## Proteome of extracellular vesicles from empty-vector human endothelial cells (rows 1–220 of 1104)

Extracellular vesicles were collected by differential ultracentrifugation from the culture medium of human endothelial cells (umbilical vein HUVEC or the microvascular line HMEC-1). The cells carried an empty lentiviral vector and served as controls for cells overexpressing the adhesion GPCR ELTD1 (ADGRL4). The cells were grown in medium with exosome-depleted serum before collection.

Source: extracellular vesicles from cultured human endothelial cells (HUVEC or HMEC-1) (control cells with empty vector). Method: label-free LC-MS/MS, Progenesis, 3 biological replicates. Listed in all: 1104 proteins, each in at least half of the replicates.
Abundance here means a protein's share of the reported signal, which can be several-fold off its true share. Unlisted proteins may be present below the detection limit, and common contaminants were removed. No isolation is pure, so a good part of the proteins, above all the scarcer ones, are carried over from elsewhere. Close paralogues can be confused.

- H4C1 [P62805]	4.9%
- SDCBP [O00560]	4.3%
- ACTB/POTEE/POTEF/… [P60709]	3.3%
- MYOF [Q9NZM1]	2.8%
- H2BC18/H2BC13/H2BC1 [Q5QNW6]	2.5%
- VAT1 [Q99536]	1.8%
- THBS1/THBS2/THBS3 [P07996]	1.7%
- ANXA2/ANXA2P2 [P07355]	1.7%
- RPS5 [P46782]	1.3%
- CD81 [P60033]	1.2%
- H3C15/H3-4/H3-5 [Q71DI3]	1.2%
- RPSA [P08865]	1.2%
- LGALS3BP [Q08380]	1.1%
- RPS17 [P08708]	1.1%
- RPS15 [P62841]	1%
- RPS3 [P23396]	0.95%
- FN1 [P02751]	0.9%
- RPS27A/UBB [P62979]	0.89%
- H3C1 [P68431]	0.86%
- NT5E [P21589]	0.85%
- RPLP2 [P05387]	0.83%
- ITGB1 [P05556]	0.76%
- GAPDH/GAPDHS [P04406]	0.76%
- RPLP0/RPLP0P6 [P05388]	0.73%
- CD9 [P21926]	0.69%
- NID1 [P14543]	0.69%
- PSMB4 [P28070]	0.67%
- RPL12 [P30050]	0.66%
- ANXA5 [P08758]	0.66%
- RPS10 [P46783]	0.62%
- ANXA1 [P04083]	0.61%
- KIF5B [P33176]	0.61%
- RPS13 [P62277]	0.6%
- HSPG2 [P98160]	0.57%
- VCP [P55072]	0.55%
- PSMA2 [P25787]	0.55%
- RPS3A [P61247]	0.55%
- RPS18 [P62269]	0.54%
- RPS7 [P62081]	0.54%
- H3-3A [P84243]	0.53%
- PSMA4 [P25789]	0.52%
- RPS4X [P62701]	0.51%
- PTX3 [P26022]	0.49%
- HSPA8 [P11142]	0.49%
- RPS11 [P62280]	0.47%
- PSMB1 [P20618]	0.47%
- RPL9 [P32969]	0.46%
- PDCD6IP [Q8WUM4]	0.46%
- LAMB1 [P07942]	0.46%
- RPS12 [P25398]	0.44%
- PSMB6 [P28072]	0.43%
- EFEMP1 [Q12805]	0.42%
- PSMA1 [P25786]	0.42%
- RPL7A/OBSCN [P62424]	0.41%
- PSMB3 [P49720]	0.4%
- RPS25 [P62851]	0.4%
- RPL6 [Q02878]	0.39%
- PSMA5 [P28066]	0.38%
- PSMA7/PSMA8 [O14818]	0.37%
- EDIL3 [O43854]	0.37%
- RPL10A [P62906]	0.37%
- MVP [Q14764]	0.36%
- PSMB7 [Q99436]	0.35%
- SERPINE1 [P05121]	0.35%
- RPL21/ALG2 [P46778]	0.34%
- LOXL2 [Q9Y4K0]	0.33%
- RPS19 [P39019]	0.33%
- RPL7/SCG5 [P18124]	0.33%
- RPS2 [P15880]	0.33%
- RPL30 [P62888]	0.33%
- CCN2 [P29279]	0.33%
- RPS21 [P63220]	0.33%
- LAMA4 [Q16363]	0.32%
- MSN [P26038]	0.32%
- RTN4 [Q9NQC3]	0.31%
- ANPEP [P15144]	0.31%
- RPL11 [P62913]	0.31%
- H2AC4 [P04908]	0.3%
- NPM1 [P06748]	0.3%
- RPS14 [P62263]	0.3%
- RPS15A [P62244]	0.3%
- RPL14 [P50914]	0.3%
- RPS24 [P62847]	0.29%
- RPL5 [P46777]	0.29%
- RPS16 [P62249]	0.29%
- RPS20 [P60866]	0.28%
- RPS8 [P62241]	0.27%
- PSMA6 [P60900]	0.27%
- RPL18 [Q07020]	0.27%
- H2AZ1 [P0C0S5]	0.27%
- RPLP1 [P05386]	0.27%
- TSPAN4 [O14817]	0.27%
- RACK1 [P63244]	0.27%
- RPL13 [P26373]	0.25%
- RPL3 [P39023]	0.25%
- RPL13A/RPL13AP3 [P40429]	0.25%
- STOM/STOML3 [P27105]	0.24%
- RPL4 [P36578]	0.24%
- RPS6 [P62753]	0.24%
- EEF1A1P5/EEF1A2 [Q5VTE0]	0.24%
- ITGA5 [P08648]	0.23%
- LAMC1 [P11047]	0.23%
- PSMB5 [P28074]	0.23%
- ENO1 [P06733]	0.23%
- RPS9 [P46781]	0.22%
- RPS23 [P62266]	0.22%
- TGM2 [P21980]	0.22%
- MFGE8 [Q08431]	0.22%
- FASN [P49327]	0.21%
- RPL27 [P61353]	0.21%
- PLAT [P00750]	0.2%
- PECAM1 [P16284]	0.2%
- PODXL [O00592]	0.2%
- MCAM [P43121]	0.2%
- PSMB2 [P49721]	0.19%
- NME2/NME2P1 [P22392]	0.18%
- RPL17 [P18621]	0.18%
- EEF2 [P13639]	0.17%
- RPS26/RPS26P11 [P62854]	0.17%
- PLSCR3 [Q9NRY6]	0.17%
- PPIA/PPIAL4A/PPIAL4E [P62937]	0.17%
- RPL36 [Q9Y3U8]	0.17%
- TINAGL1 [Q9GZM7]	0.16%
- LAMP1 [P11279]	0.16%
- PKM/PKLR [P14618]	0.16%
- LAMA5/LAMA1 [O15230]	0.16%
- VIM/PRPH/NEFL [P08670]	0.16%
- NID2 [Q14112]	0.15%
- RPL18A [Q02543]	0.15%
- ATP1A1/ATP1A3/ATP1A2/… [P05023]	0.15%
- TUBB [P07437]	0.15%
- ITGA3 [P26006]	0.14%
- RPL35 [P42766]	0.14%
- RPL10/RPL10L [P27635]	0.14%
- RPL32 [P62910]	0.14%
- S100A10 [P60903]	0.14%
- RPL19 [P84098]	0.14%
- ALDOA/ALDOB [P04075]	0.14%
- RPL31 [P62899]	0.13%
- TUBB6 [Q9BUF5]	0.13%
- CLU [P10909]	0.13%
- RPL24 [P83731]	0.13%
- TCP1 [P17987]	0.13%
- BSG [P35613]	0.13%
- CAV1/CAV3 [Q03135]	0.13%
- FBN1 [P35555]	0.12%
- PDCD6 [O75340]	0.12%
- MACROH2A1/MACROH2A2 [O75367]	0.12%
- ABI3BP [Q7Z7G0]	0.12%
- RAP1B/RAP1BL/RAP1A [P61224]	0.12%
- RPL22 [P35268]	0.12%
- RPS29 [P62273]	0.12%
- HSP90AB1/HSP90AB3P/HSP90AB2P/… [P08238]	0.12%
- CD59 [P13987]	0.12%
- CCT3 [P49368]	0.12%
- ARF3/ARL4D [P61204]	0.11%
- YBX1/YBX3 [P67809]	0.11%
- RPL37A/RPL37AP8 [P61513]	0.11%
- MYCT1 [Q8N699]	0.11%
- TPI1 [P60174]	0.11%
- RPL35A [P18077]	0.11%
- PSMC6 [P62333]	0.11%
- ARHGDIB [P52566]	0.11%
- PSMD12 [O00232]	0.11%
- TSPAN14 [Q8NG11]	0.11%
- RAB7A [P51149]	0.11%
- PSMA3 [P25788]	0.11%
- CD109 [Q6YHK3]	0.11%
- TSPAN9 [O75954]	0.11%
- IQGAP1/IQGAP3/IQGAP2 [P46940]	0.11%
- EZR [P15311]	0.11%
- CCT4 [P50991]	0.11%
- DERA [Q9Y315]	0.11%
- CCT5 [P48643]	0.1%
- DPYSL2/DPYSL3/CRMP1 [Q16555]	0.1%
- CCT7 [Q99832]	0.1%
- RPL8 [P62917]	0.1%
- PSMD1 [Q99460]	0.1%
- EHD1 [Q9H4M9]	0.1%
- RPL15 [P61313]	0.1%
- WDR77 [Q9BQA1]	0.099%
- ANXA7 [P20073]	0.099%
- CCT2 [P78371]	0.099%
- PXDN [Q92626]	0.098%
- PTGFRN [Q9P2B2]	0.098%
- RPL27A [P46776]	0.096%
- RHOA/RHOB [P61586]	0.095%
- ACLY [P53396]	0.094%
- PSMD14 [O00487]	0.094%
- AGRN [O00468]	0.094%
- ANXA11 [P50995]	0.093%
- SNRPE [P62304]	0.092%
- PFN1 [P07737]	0.092%
- HSP90AA1/HSP90AA2P/HSP90AA5P [P07900]	0.091%
- HSPB1 [P04792]	0.09%
- GNAI2/GNAT3/GNA12 [P04899]	0.089%
- SCARB2 [Q14108]	0.088%
- ECE1 [P42892]	0.088%
- CCT8 [P50990]	0.087%
- MYL12B/MYL9 [O14950]	0.086%
- IST1 [P53990]	0.086%
- ANXA6 [P08133]	0.085%
- CLTC [Q00610]	0.085%
- RPL23A [P62750]	0.085%
- CFL1/CFL2 [P23528]	0.084%
- ACTR3/ACTR3B/ACTR3C [P61158]	0.084%
- NTN4 [Q9HB63]	0.083%
- MYH9/MYH7B [P35579]	0.083%
- ADAM10 [O14672]	0.083%
- ARHGDIA [P52565]	0.082%
- RAN [P62826]	0.081%
- RAB5C [P51148]	0.079%
- TSPAN3 [O60637]	0.079%
- CALM1/TNNC2 [P0DP23]	0.078%
- ARRDC1 [Q8N5I2]	0.078%
- CLIC1 [O00299]	0.078%
- TUBB4B/TUBB8 [P68371]	0.077%
- EHD4 [Q9H223]	0.076%
- ITGA6 [P23229]	0.075%
- NAP1L1 [P55209]	0.075%

Classic small-vesicle markers rank high: syntenin-1, CD81, CD9, PDCD6IP (ALIX) and PTGFRN. Histones, ribosomal proteins, proteasome subunits and extracellular matrix proteins (thrombospondin-1, fibronectin, nidogen-1, perlecan, laminin beta-1) are also prominent. These often co-sediment with vesicles in an ultracentrifugation pellet, so this is a crude vesicle preparation and not purified exosomes.